## Protein abundance in human MCF-7 breast cancer cells treated with DMSO vehicle for 6 h (1 to 394 of 4341)

MCF-7 is a luminal, estrogen receptor-positive human breast adenocarcinoma cell line. These cells were given the DMSO vehicle for 6 hours as controls for a study of two PI3K inhibitors. The lysate is the unheated total-protein reference of a cellular thermal shift experiment, so it reflects overall protein amounts rather than heat stability.

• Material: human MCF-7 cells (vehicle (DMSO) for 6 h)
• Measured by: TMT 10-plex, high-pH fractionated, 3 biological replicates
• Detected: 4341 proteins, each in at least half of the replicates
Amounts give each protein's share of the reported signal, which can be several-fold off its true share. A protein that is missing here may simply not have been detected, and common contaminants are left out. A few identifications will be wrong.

KRT8 (Keratin, type II cytoskeletal 8) [P05787]: 25000 ppm; KRT18 (Keratin, type I cytoskeletal 18) [P05783]: 15000 ppm; ACTB (Actin, cytoplasmic 1) [P60709]: 11000 ppm; KRT19 (Keratin, type I cytoskeletal 19) [P08727]: 8400 ppm; HSP90AA1 (Heat shock protein HSP 90-alpha) [P07900]: 8100 ppm; AHNAK (Neuroblast differentiation-associated protein AHNAK) [Q09666]: 7000 ppm; HSPA8 (Heat shock cognate 71 kDa protein) [P11142]: 6300 ppm; PKM (Pyruvate kinase PKM) [P14618]: 6200 ppm.
GAPDH (Glyceraldehyde-3-phosphate dehydrogenase) [P04406]: 6200 ppm; TUBB4B (Tubulin beta-4B chain) [P68371]: 5900 ppm; ENO1 (Alpha-enolase) [P06733]: 5500 ppm; PLEC (Plectin) [Q15149]: 5300 ppm; FLNA (Filamin-A) [P21333]: 5300 ppm; EEF2 (Elongation factor 2) [P13639]: 4900 ppm; FASN (Fatty acid synthase) [P49327]: 4800 ppm; CLTC (Clathrin heavy chain 1) [Q00610]: 4500 ppm.
HSPD1 (60 kDa heat shock protein, mitochondrial) [P10809]: 4400 ppm; ACTN4 (Alpha-actinin-4) [O43707]: 4200 ppm; NME2 (Nucleoside diphosphate kinase B) [P22392]: 4000 ppm; ALDOA (Fructose-bisphosphate aldolase A) [P04075]: 4000 ppm; HNRNPA2B1 (Heterogeneous nuclear ribonucleoproteins A2/B1) [P22626]: 4000 ppm; HSP90AB1 (Heat shock protein HSP 90-beta) [P08238]: 3600 ppm; PGK1 (Phosphoglycerate kinase 1) [P00558]: 3500 ppm; NCL (Nucleolin) [P19338]: 3400 ppm.
P4HB (Protein disulfide-isomerase) [P07237]: 3400 ppm; PPIA (Peptidyl-prolyl cis-trans isomerase A) [P62937]: 3200 ppm; TUBA1C (Tubulin alpha-1C chain) [Q9BQE3]: 3200 ppm; HSPA5 (Endoplasmic reticulum chaperone BiP) [P11021]: 3200 ppm; H2BC18 (Histone H2B type 2-F) [Q5QNW6]: 3100 ppm; STIP1 (Stress-induced-phosphoprotein 1) [P31948]: 3000 ppm; FKBP4 (Peptidyl-prolyl cis-trans isomerase FKBP4) [Q02790]: 2900 ppm; FLNB (Filamin-B) [O75369]: 2900 ppm.
HSPA9 (Stress-70 protein, mitochondrial) [P38646]: 2900 ppm; PRDX1 (Peroxiredoxin-1) [Q06830]: 2800 ppm; UGDH (UDP-glucose 6-dehydrogenase) [O60701]: 2800 ppm; YWHAZ (14-3-3 protein zeta/delta) [P63104]: 2700 ppm; HSPB1 (Heat shock protein beta-1) [P04792]: 2600 ppm; PFN1 (Profilin-1) [P07737]: 2500 ppm; AARS1 (Alanine--tRNA ligase, cytoplasmic) [P49588]: 2300 ppm; HSPA1B (Heat shock 70 kDa protein 1B) [P0DMV9]: 2300 ppm.
CFL1 (Cofilin-1) [P23528]: 2300 ppm; TPI1 (Triosephosphate isomerase) [P60174]: 2300 ppm; DSP (Desmoplakin) [P15924]: 2300 ppm; LMNA (Prelamin-A/C) [P02545]: 2200 ppm; HNRNPK (Heterogeneous nuclear ribonucleoprotein K) [P61978]: 2200 ppm; YWHAE (14-3-3 protein epsilon) [P62258]: 2200 ppm; PDIA4 (Protein disulfide-isomerase A4) [P13667]: 2200 ppm; DYNC1H1 (Cytoplasmic dynein 1 heavy chain 1) [Q14204]: 2200 ppm.
HSP90B1 (Endoplasmin) [P14625]: 2200 ppm; HNRNPU (Heterogeneous nuclear ribonucleoprotein U) [Q00839]: 2100 ppm; LMNB1 (Lamin-B1) [P20700]: 2100 ppm; VCP (Transitional endoplasmic reticulum ATPase) [P55072]: 2100 ppm; PABPC1 (Polyadenylate-binding protein 1) [P11940]: 2100 ppm; TRIM28 (Transcription intermediary factor 1-beta) [Q13263]: 2100 ppm; ANXA2 (Annexin A2) [P07355]: 2100 ppm; NPM1 (Nucleophosmin) [P06748]: 2100 ppm.
CAND1 (Cullin-associated NEDD8-dissociated protein 1) [Q86VP6]: 2100 ppm; LRPPRC (Leucine-rich PPR motif-containing protein, mitochondrial) [P42704]: 2000 ppm; CCT8 (T-complex protein 1 subunit theta) [P50990]: 2000 ppm; HNRNPC (Heterogeneous nuclear ribonucleoproteins C1/C2) [P07910]: 2000 ppm; MTHFD1 (C-1-tetrahydrofolate synthase, cytoplasmic) [P11586]: 2000 ppm; SPTAN1 (Spectrin alpha chain, non-erythrocytic 1) [Q13813]: 2000 ppm; MDH2 (Malate dehydrogenase, mitochondrial) [P40926]: 1900 ppm; EIF4A1 (Eukaryotic initiation factor 4A-I) [P60842]: 1900 ppm.
G6PD (Glucose-6-phosphate 1-dehydrogenase) [P11413]: 1800 ppm; EPPK1 (Epiplakin) [P58107]: 1800 ppm; RPS27A (Ubiquitin-ribosomal protein eS31 fusion protein) [P62979]: 1800 ppm; UBA1 (Ubiquitin-like modifier-activating enzyme 1) [P22314]: 1800 ppm; YWHAG (14-3-3 protein gamma) [P61981]: 1800 ppm; CALR (Calreticulin) [P27797]: 1700 ppm; NHERF1 (Na(+)/H(+) exchange regulatory cofactor NHE-RF1) [O14745]: 1700 ppm; CCT2 (T-complex protein 1 subunit beta) [P78371]: 1700 ppm.
PRKDC (DNA-dependent protein kinase catalytic subunit) [P78527]: 1700 ppm; ILF3 (Interleukin enhancer-binding factor 3) [Q12906]: 1600 ppm; RDX (Radixin) [P35241]: 1600 ppm; PDIA3 (Protein disulfide-isomerase A3) [P30101]: 1600 ppm; GPI (Glucose-6-phosphate isomerase) [P06744]: 1600 ppm; DDB1 (DNA damage-binding protein 1) [Q16531]: 1600 ppm; SLC25A5 (ADP/ATP translocase 2) [P05141]: 1600 ppm; NUMA1 (Nuclear mitotic apparatus protein 1) [Q14980]: 1600 ppm.
HSPH1 (Heat shock protein 105 kDa) [Q92598]: 1500 ppm; LDHA (L-lactate dehydrogenase A chain) [P00338]: 1500 ppm; CCT5 (T-complex protein 1 subunit epsilon) [P48643]: 1500 ppm; DDX5 (Probable ATP-dependent RNA helicase DDX5) [P17844]: 1500 ppm; ATIC (Bifunctional purine biosynthesis protein ATIC) [P31939]: 1500 ppm; RRBP1 (Ribosome-binding protein 1) [Q9P2E9]: 1500 ppm; HSPA4 (Heat shock 70 kDa protein 4) [P34932]: 1500 ppm; IQGAP1 (Ras GTPase-activating-like protein IQGAP1) [P46940]: 1500 ppm.
CTSD (Cathepsin D) [P07339]: 1500 ppm; SF3B3 (Splicing factor 3B subunit 3) [Q15393]: 1500 ppm; TAGLN2 (Transgelin-2) [P37802]: 1500 ppm; GDI2 (Rab GDP dissociation inhibitor beta) [P50395]: 1400 ppm; COPA (Coatomer subunit alpha) [P53621]: 1400 ppm; RPL3 (Large ribosomal subunit protein uL3) [P39023]: 1400 ppm; SYNCRIP (Heterogeneous nuclear ribonucleoprotein Q) [O60506]: 1400 ppm; TPR (Nucleoprotein TPR) [P12270]: 1400 ppm.
TKT (Transketolase) [P29401]: 1400 ppm; ATP5F1B (ATP synthase F(1) complex subunit beta, mitochondrial) [P06576]: 1400 ppm; ATP5F1A (ATP synthase F(1) complex subunit alpha, mitochondrial) [P25705]: 1400 ppm; TLN1 (Talin-1) [Q9Y490]: 1400 ppm; PA2G4 (Proliferation-associated protein 2G4) [Q9UQ80]: 1400 ppm; RPS3 (Small ribosomal subunit protein uS3) [P23396]: 1400 ppm; DHX9 (ATP-dependent RNA helicase A) [Q08211]: 1400 ppm; HNRNPA1 (Heterogeneous nuclear ribonucleoprotein A1) [P09651]: 1400 ppm.
FUBP1 (Far upstream element-binding protein 1) [Q96AE4]: 1300 ppm; HNRNPL (Heterogeneous nuclear ribonucleoprotein L) [P14866]: 1300 ppm; PPIB (Peptidyl-prolyl cis-trans isomerase B) [P23284]: 1300 ppm; HSPE1 (10 kDa heat shock protein, mitochondrial) [P61604]: 1300 ppm; EEF1A1 (Elongation factor 1-alpha 1) [P68104]: 1300 ppm; PSAP (Prosaposin) [P07602]: 1300 ppm; EEF1G (Elongation factor 1-gamma) [P26641]: 1300 ppm; SFPQ (Splicing factor, proline- and glutamine-rich) [P23246]: 1300 ppm.
PRKCSH (Glucosidase 2 subunit beta) [P14314]: 1300 ppm; KIF5B (Kinesin-1 heavy chain) [P33176]: 1300 ppm; RPS3A (Small ribosomal subunit protein eS1) [P61247]: 1300 ppm; MYOF (Myoferlin) [Q9NZM1]: 1300 ppm; RACK1 (Small ribosomal subunit protein RACK1) [P63244]: 1300 ppm; MAP4 (Microtubule-associated protein 4) [P27816]: 1300 ppm; RPS4X (Small ribosomal subunit protein eS4, X isoform) [P62701]: 1300 ppm; XRCC5 (X-ray repair cross-complementing protein 5) [P13010]: 1200 ppm.
EEF1D (Elongation factor 1-delta) [P29692]: 1200 ppm; PCBP1 (Poly(rC)-binding protein 1) [Q15365]: 1200 ppm; RPS8 (Small ribosomal subunit protein eS8) [P62241]: 1200 ppm; AP1B1 (AP-1 complex subunit beta-1) [Q10567]: 1200 ppm; TPM1 (Tropomyosin alpha-1 chain) [P09493]: 1200 ppm; H4C1 (Histone H4) [P62805]: 1200 ppm; PPA1 (Inorganic pyrophosphatase) [Q15181]: 1200 ppm; CAP1 (Adenylyl cyclase-associated protein 1) [Q01518]: 1200 ppm.
RBMX (RNA-binding motif protein, X chromosome) [P38159]: 1200 ppm; PDCD6IP (Programmed cell death 6-interacting protein) [Q8WUM4]: 1200 ppm; CALM1 (Calmodulin-1) [P0DP23]: 1200 ppm; CSE1L (Exportin-2) [P55060]: 1200 ppm; RPL4 (Large ribosomal subunit protein uL4) [P36578]: 1100 ppm; VCL (Vinculin) [P18206]: 1100 ppm; AHCY (Adenosylhomocysteinase) [P23526]: 1100 ppm; ATP1A1 (Sodium/potassium-transporting ATPase subunit alpha-1) [P05023]: 1100 ppm.
TALDO1 (Transaldolase) [P37837]: 1100 ppm; TPM4 (Tropomyosin alpha-4 chain) [P67936]: 1100 ppm; RPS2 (Small ribosomal subunit protein uS5) [P15880]: 1100 ppm; PSME1 (Proteasome activator complex subunit 1) [Q06323]: 1100 ppm; IDH2 (Isocitrate dehydrogenase [NADP], mitochondrial) [P48735]: 1100 ppm; SPTBN1 (Spectrin beta chain, non-erythrocytic 1) [Q01082]: 1100 ppm; TUFM (Elongation factor Tu, mitochondrial) [P49411]: 1100 ppm; CCT3 (T-complex protein 1 subunit gamma) [P49368]: 1100 ppm.
HNRNPUL2 (Heterogeneous nuclear ribonucleoprotein U-like protein 2) [Q1KMD3]: 1100 ppm; HNRNPM (Heterogeneous nuclear ribonucleoprotein M) [P52272]: 1100 ppm; SND1 (Staphylococcal nuclease domain-containing protein 1) [Q7KZF4]: 1100 ppm; VDAC1 (Non-selective voltage-gated ion channel VDAC1) [P21796]: 1100 ppm; EIF5A (Eukaryotic translation initiation factor 5A-1) [P63241]: 1100 ppm; H1-5 (Histone H1.5) [P16401]: 1100 ppm; GCN1 (Stalled ribosome sensor GCN1) [Q92616]: 1000 ppm; TFRC (Transferrin receptor protein 1) [P02786]: 1000 ppm.
HYOU1 (Hypoxia up-regulated protein 1) [Q9Y4L1]: 1000 ppm; CSDE1 (Cold shock domain-containing protein E1) [O75534]: 1000 ppm; PSMC2 (26S proteasome regulatory subunit 7) [P35998]: 1000 ppm; ACTN1 (Alpha-actinin-1) [P12814]: 1000 ppm; RPL6 (Large ribosomal subunit protein eL6) [Q02878]: 1000 ppm; MYH14 (Myosin-14) [Q7Z406]: 1000 ppm; ANXA5 (Annexin A5) [P08758]: 1000 ppm; SNRNP200 (U5 small nuclear ribonucleoprotein 200 kDa helicase) [O75643]: 1000 ppm.
H2AX (Histone H2AX) [P16104]: 1000 ppm; KPNB1 (Importin subunit beta-1) [Q14974]: 1000 ppm; NUDC (Nuclear migration protein nudC) [Q9Y266]: 1000 ppm; HADHA (Trifunctional enzyme subunit alpha, mitochondrial) [P40939]: 990 ppm; PARK7 (Parkinson disease protein 7) [Q99497]: 990 ppm; NONO (Non-POU domain-containing octamer-binding protein) [Q15233]: 990 ppm; YWHAQ (14-3-3 protein theta) [P27348]: 990 ppm; RPL7 (Large ribosomal subunit protein uL30) [P18124]: 990 ppm.
PFKP (ATP-dependent 6-phosphofructokinase, platelet type) [Q01813]: 990 ppm; TCP1 (T-complex protein 1 subunit alpha) [P17987]: 980 ppm; PSMD2 (26S proteasome non-ATPase regulatory subunit 2) [Q13200]: 980 ppm; HMGB1 (High mobility group protein B1) [P09429]: 980 ppm; GSN (Gelsolin) [P06396]: 970 ppm; CTTN (Src substrate cortactin) [Q14247]: 970 ppm; IMMT (MICOS complex subunit MIC60) [Q16891]: 970 ppm; HNRNPH1 (Heterogeneous nuclear ribonucleoprotein H) [P31943]: 970 ppm.
RAB1A (Ras-related protein Rab-1A) [P62820]: 970 ppm; MYH9 (Myosin-9) [P35579]: 960 ppm; WDR1 (WD repeat-containing protein 1) [O75083]: 960 ppm; S100A11 (Protein S100-A11) [P31949]: 960 ppm; MCM6 (DNA replication licensing factor MCM6) [Q14566]: 950 ppm; PRPF8 (Pre-mRNA-processing-splicing factor 8) [Q6P2Q9]: 950 ppm; PCNA (Proliferating cell nuclear antigen) [P12004]: 950 ppm; NPEPPS (Puromycin-sensitive aminopeptidase) [P55786]: 940 ppm.
CCT4 (T-complex protein 1 subunit delta) [P50991]: 940 ppm; SLC25A24 (Mitochondrial adenyl nucleotide antiporter SLC25A24) [Q6NUK1]: 940 ppm; STAT1 (Signal transducer and activator of transcription 1-alpha/beta) [P42224]: 940 ppm; RPL5 (Large ribosomal subunit protein uL18) [P46777]: 930 ppm; IDH1 (Isocitrate dehydrogenase [NADP] cytoplasmic) [O75874]: 930 ppm; SSB (Lupus La protein) [P05455]: 930 ppm; ACLY (ATP-citrate synthase) [P53396]: 920 ppm; RPS11 (Small ribosomal subunit protein uS17) [P62280]: 920 ppm.
COPB1 (Coatomer subunit beta) [P53618]: 920 ppm; HDGF (Hepatoma-derived growth factor) [P51858]: 920 ppm; NASP (Nuclear autoantigenic sperm protein) [P49321]: 910 ppm; EIF4G1 (Eukaryotic translation initiation factor 4 gamma 1) [Q04637]: 900 ppm; RPS19 (Small ribosomal subunit protein eS19) [P39019]: 900 ppm; EEA1 (Early endosome antigen 1) [Q15075]: 900 ppm; HNRNPA3 (Heterogeneous nuclear ribonucleoprotein A3) [P51991]: 890 ppm; FBP1 (Fructose-1,6-bisphosphatase 1) [P09467]: 890 ppm.
DBI (Acyl-CoA-binding protein) [P07108]: 870 ppm; IMPDH2 (Inosine-5'-monophosphate dehydrogenase 2) [P12268]: 870 ppm; RPLP0 (Large ribosomal subunit protein uL10) [P05388]: 870 ppm; LGALS3 (Galectin-3) [P17931]: 860 ppm; ERP29 (Endoplasmic reticulum resident protein 29) [P30040]: 860 ppm; ECHS1 (Enoyl-CoA hydratase, mitochondrial) [P30084]: 850 ppm; EFTUD2 (116 kDa U5 small nuclear ribonucleoprotein component) [Q15029]: 850 ppm; DPP3 (Dipeptidyl peptidase 3) [Q9NY33]: 850 ppm.
KTN1 (Kinectin) [Q86UP2]: 850 ppm; PGAM1 (Phosphoglycerate mutase 1) [P18669]: 850 ppm; CLIC1 (Chloride intracellular channel protein 1) [O00299]: 840 ppm; PRMT1 (Protein arginine N-methyltransferase 1) [Q99873]: 840 ppm; SRSF1 (Serine/arginine-rich splicing factor 1) [Q07955]: 840 ppm; TPD52L2 (Tumor protein D54) [O43399]: 840 ppm; AHSA1 (Activator of 90 kDa heat shock protein ATPase homolog 1) [O95433]: 840 ppm; ACIN1 (Apoptotic chromatin condensation inducer in the nucleus) [Q9UKV3]: 830 ppm.
YARS1 (Tyrosine--tRNA ligase, cytoplasmic) [P54577]: 830 ppm; RPL23A (Large ribosomal subunit protein uL23) [P62750]: 830 ppm; RPLP2 (Large ribosomal subunit protein P2) [P05387]: 820 ppm; HDLBP (Vigilin) [Q00341]: 820 ppm; TUBA4A (Tubulin alpha-4A chain) [P68366]: 820 ppm; CAPZB (F-actin-capping protein subunit beta) [P47756]: 820 ppm; PAK2 (Serine/threonine-protein kinase PAK 2) [Q13177]: 820 ppm; MCM4 (DNA replication licensing factor MCM4) [P33991]: 820 ppm.
PEBP1 (Phosphatidylethanolamine-binding protein 1) [P30086]: 810 ppm; TPM3 (Tropomyosin alpha-3 chain) [P06753]: 810 ppm; GOT2 (Aspartate aminotransferase, mitochondrial) [P00505]: 810 ppm; HNRNPD (Heterogeneous nuclear ribonucleoprotein D0) [Q14103]: 810 ppm; SEPTIN9 (Septin-9) [Q9UHD8]: 800 ppm; PRDX2 (Peroxiredoxin-2) [P32119]: 800 ppm; CTNNA1 (Catenin alpha-1) [P35221]: 800 ppm; TUBB (Tubulin beta chain) [P07437]: 800 ppm.
PSMC1 (26S proteasome regulatory subunit 4) [P62191]: 800 ppm; EIF3B (Eukaryotic translation initiation factor 3 subunit B) [P55884]: 790 ppm; CRABP2 (Cellular retinoic acid-binding protein 2) [P29373]: 790 ppm; EEF1B2 (Elongation factor 1-beta) [P24534]: 790 ppm; SMC3 (Structural maintenance of chromosomes protein 3) [Q9UQE7]: 780 ppm; HUWE1 (E3 ubiquitin-protein ligase HUWE1) [Q7Z6Z7]: 780 ppm; MATR3 (Matrin-3) [P43243]: 780 ppm; PRDX6 (Peroxiredoxin-6) [P30041]: 770 ppm.
PRDX3 (Thioredoxin-dependent peroxide reductase, mitochondrial) [P30048]: 770 ppm; CCT6A (T-complex protein 1 subunit zeta) [P40227]: 770 ppm; PSMC3 (26S proteasome regulatory subunit 6A) [P17980]: 760 ppm; SRSF3 (Serine/arginine-rich splicing factor 3) [P84103]: 760 ppm; PSMA6 (Proteasome subunit alpha type-6) [P60900]: 760 ppm; EIF4B (Eukaryotic translation initiation factor 4B) [P23588]: 760 ppm; GTF2I (General transcription factor II-I) [P78347]: 760 ppm; DDX1 (ATP-dependent RNA helicase DDX1) [Q92499]: 760 ppm.
GOLGA4 (Golgin subfamily A member 4) [Q13439]: 750 ppm; MCM2 (DNA replication licensing factor MCM2) [P49736]: 750 ppm; PPP2R1A (Serine/threonine-protein phosphatase 2A 65 kDa regulatory subunit A alpha isoform) [P30153]: 750 ppm; RUVBL1 (RuvB-like 1) [Q9Y265]: 750 ppm; EZR (Ezrin) [P15311]: 750 ppm; XRCC6 (X-ray repair cross-complementing protein 6) [P12956]: 740 ppm; PSMA5 (Proteasome subunit alpha type-5) [P28066]: 740 ppm; GSPT1 (Eukaryotic peptide chain release factor GTP-binding subunit ERF3A) [P15170]: 740 ppm.
DDX3X (ATP-dependent RNA helicase DDX3X) [O00571]: 740 ppm; NSF (Vesicle-fusing ATPase) [P46459]: 730 ppm; RPS16 (Small ribosomal subunit protein uS9) [P62249]: 730 ppm; H1-3 (Histone H1.3) [P16402]: 730 ppm; PTGES3 (Prostaglandin E synthase 3) [Q15185]: 730 ppm; LAP3 (Cytosol aminopeptidase) [P28838]: 720 ppm; BZW1 (eIF5-mimic protein 2) [Q7L1Q6]: 720 ppm; SEC31A (Protein transport protein Sec31A) [O94979]: 720 ppm.
CBX3 (Chromobox protein homolog 3) [Q13185]: 710 ppm; GMPS (GMP synthase [glutamine-hydrolyzing]) [P49915]: 710 ppm; COPB2 (Coatomer subunit beta') [P35606]: 710 ppm; RPL7A (Large ribosomal subunit protein eL8) [P62424]: 710 ppm; PSMD1 (26S proteasome non-ATPase regulatory subunit 1) [Q99460]: 700 ppm; PGD (6-phosphogluconate dehydrogenase, decarboxylating) [P52209]: 700 ppm; CACYBP (Calcyclin-binding protein) [Q9HB71]: 700 ppm; LMNB2 (Lamin-B2) [Q03252]: 700 ppm.
SUPT16H (FACT complex subunit SPT16) [Q9Y5B9]: 700 ppm; PTBP1 (Polypyrimidine tract-binding protein 1) [P26599]: 690 ppm; RPL10A (Large ribosomal subunit protein uL1) [P62906]: 690 ppm; VDAC2 (Non-selective voltage-gated ion channel VDAC2) [P45880]: 690 ppm; MYO1B (Unconventional myosin-Ib) [O43795]: 680 ppm; PSMD11 (26S proteasome non-ATPase regulatory subunit 11) [O00231]: 680 ppm; SERBP1 (SERPINE1 mRNA-binding protein 1) [Q8NC51]: 680 ppm; MDH1 (Malate dehydrogenase, cytoplasmic) [P40925]: 680 ppm.
EPRS1 (Bifunctional glutamate/proline--tRNA ligase) [P07814]: 680 ppm; ACTR3 (Actin-related protein 3) [P61158]: 680 ppm; KHSRP (Far upstream element-binding protein 2) [Q92945]: 680 ppm; BAG3 (BAG family molecular chaperone regulator 3) [O95817]: 670 ppm; MYL6 (Myosin light polypeptide 6) [P60660]: 670 ppm; GANAB (Neutral alpha-glucosidase AB) [Q14697]: 670 ppm; DCTN1 (Dynactin subunit 1) [Q14203]: 670 ppm; SF3B2 (Splicing factor 3B subunit 2) [Q13435]: 670 ppm.
MYO6 (Unconventional myosin-VI) [Q9UM54]: 670 ppm; UPF1 (Regulator of nonsense transcripts 1) [Q92900]: 670 ppm; ST13 (Hsc70-interacting protein) [P50502]: 660 ppm; DDX46 (Probable ATP-dependent RNA helicase DDX46) [Q7L014]: 660 ppm; DLD (Dihydrolipoyl dehydrogenase, mitochondrial) [P09622]: 660 ppm; CLTA (Clathrin light chain A) [P09496]: 660 ppm; DSTN (Destrin) [P60981]: 660 ppm; CAPRIN1 (Caprin-1) [Q14444]: 660 ppm.
SHMT2 (Serine hydroxymethyltransferase, mitochondrial) [P34897]: 660 ppm; SET (Protein SET) [Q01105]: 660 ppm; SOD1 (Superoxide dismutase [Cu-Zn]) [P00441]: 660 ppm; PAICS (Bifunctional phosphoribosylaminoimidazole carboxylase/phosphoribosylaminoimidazole succinocarboxamide synthetase) [P22234]: 660 ppm; SF3A1 (Splicing factor 3A subunit 1) [Q15459]: 660 ppm; TCOF1 (Treacle protein) [Q13428]: 660 ppm; H2BC26 (Histone H2B type 3-B) [Q8N257]: 650 ppm; RPS12 (Small ribosomal subunit protein eS12) [P25398]: 650 ppm.
SAE1 (SUMO-activating enzyme subunit 1) [Q9UBE0]: 650 ppm; TNPO1 (Transportin-1) [Q92973]: 650 ppm; SRP72 (Signal recognition particle subunit SRP72) [O76094]: 640 ppm; TPT1 (Translationally-controlled tumor protein) [P13693]: 640 ppm; CCT7 (T-complex protein 1 subunit eta) [Q99832]: 640 ppm; CAD (Multifunctional protein CAD) [P27708]: 640 ppm; ANP32B (Acidic leucine-rich nuclear phosphoprotein 32 family member B) [Q92688]: 640 ppm; RNH1 (Ribonuclease inhibitor) [P13489]: 640 ppm.
PSMC5 (26S proteasome regulatory subunit 8) [P62195]: 630 ppm; PDIA6 (Protein disulfide-isomerase A6) [Q15084]: 630 ppm; PSMB7 (Proteasome subunit beta type-7) [Q99436]: 630 ppm; PHB1 (Prohibitin 1) [P35232]: 630 ppm; MCM3 (DNA replication licensing factor MCM3) [P25205]: 630 ppm; YWHAH (14-3-3 protein eta) [Q04917]: 630 ppm; RPSA (Small ribosomal subunit protein uS2) [P08865]: 630 ppm; RANBP2 (E3 SUMO-protein ligase RanBP2) [P49792]: 630 ppm.
RPS9 (Small ribosomal subunit protein uS4) [P46781]: 630 ppm; CAST (Calpastatin) [P20810]: 630 ppm; NOLC1 (Nucleolar and coiled-body phosphoprotein 1) [Q14978]: 630 ppm; UQCRC2 (Cytochrome b-c1 complex subunit 2, mitochondrial) [P22695]: 620 ppm; SMC1A (Structural maintenance of chromosomes protein 1A) [Q14683]: 620 ppm; PPM1G (Protein phosphatase 1G) [O15355]: 620 ppm; MCM7 (DNA replication licensing factor MCM7) [P33993]: 620 ppm; PSMA3 (Proteasome subunit alpha type-3) [P25788]: 620 ppm.
PSMC6 (26S proteasome regulatory subunit 10B) [P62333]: 620 ppm; HADHB (Trifunctional enzyme subunit beta, mitochondrial) [P55084]: 620 ppm; PHB2 (Prohibitin-2) [Q99623]: 620 ppm; PRPF19 (Pre-mRNA-processing factor 19) [Q9UMS4]: 620 ppm; GOLGB1 (Golgin subfamily B member 1) [Q14789]: 620 ppm; ETFA (Electron transfer flavoprotein subunit alpha, mitochondrial) [P13804]: 610 ppm; LTA4H (Leukotriene A-4 hydrolase) [P09960]: 610 ppm; PPL (Periplakin) [O60437]: 610 ppm.
ANP32A (Acidic leucine-rich nuclear phosphoprotein 32 family member A) [P39687]: 610 ppm; RPL17 (Large ribosomal subunit protein uL22) [P18621]: 600 ppm; ETF1 (Eukaryotic peptide chain release factor subunit 1) [P62495]: 600 ppm; DARS1 (Aspartate--tRNA ligase, cytoplasmic) [P14868]: 600 ppm; PCBP2 (Poly(rC)-binding protein 2) [Q15366]: 600 ppm; CDC37 (Hsp90 co-chaperone Cdc37) [Q16543]: 600 ppm; TRAP1 (Heat shock protein 75 kDa, mitochondrial) [Q12931]: 600 ppm; ACO2 (Aconitate hydratase, mitochondrial) [Q99798]: 600 ppm.
PSMA7 (Proteasome subunit alpha type-7) [O14818]: 600 ppm; UGP2 (UTP--glucose-1-phosphate uridylyltransferase) [Q16851]: 600 ppm; PUF60 (Poly(U)-binding-splicing factor PUF60) [Q9UHX1]: 600 ppm; PYGB (Glycogen phosphorylase, brain form) [P11216]: 600 ppm; TRIM33 (E3 ubiquitin-protein ligase TRIM33) [Q9UPN9]: 600 ppm; EIF3A (Eukaryotic translation initiation factor 3 subunit A) [Q14152]: 590 ppm; APEH (Acylamino-acid-releasing enzyme) [P13798]: 590 ppm; KARS1 (Lysine--tRNA ligase) [Q15046]: 590 ppm.
ADAR (Double-stranded RNA-specific adenosine deaminase) [P55265]: 590 ppm; GPD2 (Glycerol-3-phosphate dehydrogenase, mitochondrial) [P43304]: 590 ppm; PPP1R12A (Protein phosphatase 1 regulatory subunit 12A) [O14974]: 590 ppm; CANX (Calnexin) [P27824]: 590 ppm; TOP1 (DNA topoisomerase 1) [P11387]: 590 ppm; PSMD6 (26S proteasome non-ATPase regulatory subunit 6) [Q15008]: 580 ppm; GART (Trifunctional purine biosynthetic protein adenosine-3) [P22102]: 580 ppm; STMN1 (Stathmin) [P16949]: 580 ppm.
RPL13A (Large ribosomal subunit protein uL13) [P40429]: 580 ppm; HNRNPAB (Heterogeneous nuclear ribonucleoprotein A/B) [Q99729]: 580 ppm; RBM14 (RNA-binding protein 14) [Q96PK6]: 580 ppm; GARS1 (Glycine--tRNA ligase) [P41250]: 580 ppm; GLUD1 (Glutamate dehydrogenase 1, mitochondrial) [P00367]: 570 ppm; SSRP1 (FACT complex subunit SSRP1) [Q08945]: 570 ppm; EPS15L1 (Epidermal growth factor receptor substrate 15-like 1) [Q9UBC2]: 570 ppm; UBA2 (SUMO-activating enzyme subunit 2) [Q9UBT2]: 570 ppm.
SLC3A2 (Amino acid transporter heavy chain SLC3A2) [P08195]: 570 ppm; MACROH2A1 (Core histone macro-H2A.1) [O75367]: 570 ppm; CAPN1 (Calpain-1 catalytic subunit) [P07384]: 570 ppm; PARP1 (Poly [ADP-ribose] polymerase 1) [P09874]: 570 ppm; SERPINH1 (Serpin H1) [P50454]: 560 ppm; HNRNPR (Heterogeneous nuclear ribonucleoprotein R) [O43390]: 560 ppm; TRIM25 (E3 ubiquitin/ISG15 ligase TRIM25) [Q14258]: 560 ppm; RUVBL2 (RuvB-like 2) [Q9Y230]: 560 ppm.
RAN (GTP-binding nuclear protein Ran) [P62826]: 560 ppm; KLC1 (Kinesin light chain 1) [Q07866]: 560 ppm; HK1 (Hexokinase-1) [P19367]: 560 ppm; RPS6 (Small ribosomal subunit protein eS6) [P62753]: 560 ppm; H3C1 (Histone H3.1) [P68431]: 560 ppm; RSL1D1 (Ribosomal L1 domain-containing protein 1) [O76021]: 560 ppm; TOMM70 (Mitochondrial import receptor subunit TOM70) [O94826]: 550 ppm; XPO1 (Exportin-1) [O14980]: 550 ppm.
ARHGDIA (Rho GDP-dissociation inhibitor 1) [P52565]: 550 ppm; BASP1 (Brain acid soluble protein 1) [P80723]: 550 ppm; SUCLG2 (Succinate--CoA ligase [GDP-forming] subunit beta, mitochondrial) [Q96I99]: 550 ppm; FTSJ3 (pre-rRNA 2'-O-ribose RNA methyltransferase FTSJ3) [Q8IY81]: 550 ppm; USP5 (Ubiquitin carboxyl-terminal hydrolase 5) [P45974]: 550 ppm; TMPO (Lamina-associated polypeptide 2, isoform alpha) [P42166]: 550 ppm; CS (Citrate synthase, mitochondrial) [O75390]: 550 ppm; ETFB (Electron transfer flavoprotein subunit beta) [P38117]: 540 ppm.
AGR2 (Anterior gradient protein 2 homolog) [O95994]: 540 ppm; LRRFIP1 (Leucine-rich repeat flightless-interacting protein 1) [Q32MZ4]: 540 ppm.

The epithelial keratins 8 and 18 rank above actin, with keratin 19 close behind, which fits the luminal epithelial origin of MCF-7. Glycolytic enzymes, chaperones such as HSP90 and HSC70, and fatty acid synthase make up much of the rest of the top of the list.